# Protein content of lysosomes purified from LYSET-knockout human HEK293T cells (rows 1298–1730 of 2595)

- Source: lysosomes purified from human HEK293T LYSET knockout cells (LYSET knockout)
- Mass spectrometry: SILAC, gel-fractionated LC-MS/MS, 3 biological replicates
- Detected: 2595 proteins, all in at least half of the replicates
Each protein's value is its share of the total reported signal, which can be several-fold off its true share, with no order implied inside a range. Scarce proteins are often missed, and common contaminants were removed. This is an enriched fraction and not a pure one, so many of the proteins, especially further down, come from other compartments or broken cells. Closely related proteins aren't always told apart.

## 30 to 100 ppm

- AASDHPPT
- ABCB1
- ABCC4
- ABCD3
- ABHD17C
- ACAA1
- ACO1
- ACO2
- ACTL6A
- ACTR1B
- ACVR1
- ADAM9
- ADCY9
- AGFG1
- AGK
- AKAP11
- AKAP12
- ALDH1B1
- ALG5
- ANGEL1
- ANLN
- ANXA1
- ARFGAP1
- ARFIP1
- ARL1
- ARPC5
- ARRDC3
- ARRDC4
- ASS1
- ATAD3A
- ATG101
- ATG3
- ATL2
- ATL3
- ATP7A
- B2M
- BACE1
- BAG5
- BAIAP2
- BAX
- BCS1L
- BET1L
- BLOC1S2
- BNIP1
- BORCS7
- BORCS8
- BRI3BP
- BSDC1
- BTN2A1
- BUB3
- C9orf72
- CARS1
- CCDC124
- CCDC138
- CCN1
- CCNB1
- CCNB2
- CD99
- CDC42
- CDK5RAP3
- CDKN2A
- CERS2
- CHID1
- CHMP7
- CHORDC1
- CHPT1
- CHST14
- CLCC1
- CLCN5
- CLGN
- CLINT1
- CLPB
- CMTM6
- CNKSR3
- CNNM2
- COCH
- COG5
- COL2A1
- COLEC12
- COPG2
- COPS3
- COPS5
- COPZ1
- CORO1C
- COX4I1
- CPNE1
- CPT2
- CRIM1
- CSDE1
- CSNK1G1
- CTDSP1
- CTDSPL
- CTSA
- CTSV
- DAP3
- DCBLD1
- DCBLD2
- DCTN1
- DDI2
- DDR1
- DDX19A
- DDX6
- DHDDS
- DHX30
- DIABLO
- DLG5
- DLGAP4
- DNAJC9
- DOCK7
- DSC2
- ECI2
- EFHD2
- EIF2S2
- EMC3
- EMC8
- EPB41
- EPS15L1
- ERGIC1
- ERO1B
- FAM177A1
- FBXL2
- FEN1
- FIS1
- FKBP2
- FLT1
- FSCN1
- FUCA2
- G6PD
- GALNS
- GALNT7
- GAPVD1
- GET3
- GFPT1
- GGCT
- GGT7
- GJC1
- GLB1L2
- GLIPR2
- GLOD4
- GLS
- GNG10
- GOLIM4
- GORASP2
- GOT1
- GPC1
- GPX8
- GRHPR
- GSR
- GSS
- HDLBP
- HGFAC
- HMGB3
- HNRNPA1
- HNRNPD
- HNRNPU
- HSD17B7
- HSDL2
- IARS2
- IDH1
- IDH3B
- IGF2BP1
- IL13RA1
- IPO4
- IPO9
- IQGAP3
- ITFG1
- ITGA6
- KIF1B
- KIF2A
- KIF5B
- KRAS
- LAMA5
- LARS1
- LDLRAP1
- LNX2
- LPCAT1
- LRATD2
- LRFN1
- LRIG2
- LRRC40
- LRRC8C
- LYZ
- M6PR
- MAGT1
- MAN1A1
- MAN1A2
- MAN1B1
- MAP2K7
- MAPK1
- MAPRE1
- MARCHF7
- MARK2
- MARS1
- MATR3
- MAVS
- MCL1
- MCOLN2
- ME2
- MERTK
- MFSD11
- MFSD12
- MGAT2
- MIA3
- MIB1
- MINPP1
- MITD1
- MLF2
- MOSPD2
- MRPL1
- MRPL39
- MRPS9
- MTAP
- MTCH2
- MTDH
- MVB12A
- MYO1B
- NAP1L4
- NAPEPLD
- NCKAP1
- NCS1
- NDUFA9
- NDUFB10
- NDUFS3
- NECTIN1
- NECTIN3
- NEK9
- NEU1
- NFS1
- NOMO1
- NOMO2
- NOTCH3
- NRSN2
- NSFL1C
- NUP155
- NUP43
- NUP54
- OCIAD1
- OSBPL11
- OSBPL1A
- OSBPL9
- P3H4
- PACC1
- PAWR
- PCK2
- PCNX1
- PCYOX1L
- PDE12
- PFDN2
- PFKM
- PGAM1
- PGS1
- PIBF1
- PIGK
- PIGS
- PIN1
- PIP4P2
- PLCXD1
- PLD1
- PLOD2
- PMEPA1
- PMPCB
- PPIF
- PPP2R2A
- PRDX5
- PREP
- PROCR
- PRPSAP2
- PRXL2A
- PSMA2
- PSMB2
- PSMB3
- PSMB7
- PSMC1
- PSMC4
- PSMD10
- PSMD14
- PSMD3
- PSMD6
- PTGES3
- PTPRG
- PVR
- PYCR1
- PYCR2
- QPCTL
- QSOX2
- RAB23
- RAB34
- RAB39B
- RALB
- RANBP2
- RAP2C
- RBBP4
- RDH10
- RETREG3
- RFT1
- RHOBTB3
- RNF141
- RNH1
- RPL12
- RPL17
- RPL23
- RPL24
- RPL26
- RPL29
- RPL31
- RPL6
- RPL8
- RPL9
- RPLP1
- RPS11
- RPS13
- RPS15A
- RPS26
- RPS28
- RRBP1
- RTN4RL2
- SARS1
- SCARF2
- SCCPDH
- SCP2
- SCYL1
- SCYL2
- SDHA
- SDHB
- SEC23IP
- SEC61B
- SERPINB6
- SERPINF1
- SET
- SFPQ
- SFT2D2
- SGSH
- SKP1
- SLC12A7
- SLC1A4
- SLC25A11
- SLC25A24
- SLC30A5
- SLC30A7
- SLC39A10
- SLC39A6
- SLC41A1
- SLC46A1
- SLC5A3
- SLC7A8
- SLC9A1
- SMC2
- SMCR8
- SMURF2
- SNAP47
- SNTB2
- SNX3
- SNX6
- SOAT1
- SOD2
- SORD
- SPCS2
- SPG21
- SPRY1
- SPTAN1
- SPTBN1
- STEAP2
- STX16
- STX18
- SUCLA2
- SUCLG1
- SURF4
- SVIP
- SYNCRIP
- SYP
- SYT1
- SYT3
- TAB1
- TALDO1
- TBCA
- TBCB
- TBRG4
- TGFBR3
- TIMM13
- TIMM50
- TMED1
- TMEM104
- TMEM231
- TMEM237
- TMEM51
- TMEM63B
- TMUB1
- TMX3
- TNFRSF1A
- TOMM70
- TOP2A
- TOR1B
- TPCN2
- TPD52L2
- TPRG1L
- TRIM32
- TRIM4
- TSN
- TTC4
- TTMP
- TWF1
- TXNRD1
- UBE2K
- UBE2L3
- UBIAD1
- UBTD1
- UCHL5
- UFL1
- UMPS
- UNC45A
- UQCRFS1
- USP14
- USP8
- USP9X
- VARS1
- VBP1
- VPS29
- VPS37C
- VPS45
- VPS4A
- VRK1
- WDFY1
- WDR48
- WDR77
- WDR91
- XPO1
- XPOT
- XRCC5
- YARS2
- YBX1
- ZDHHC17
- ZDHHC5
- ZW10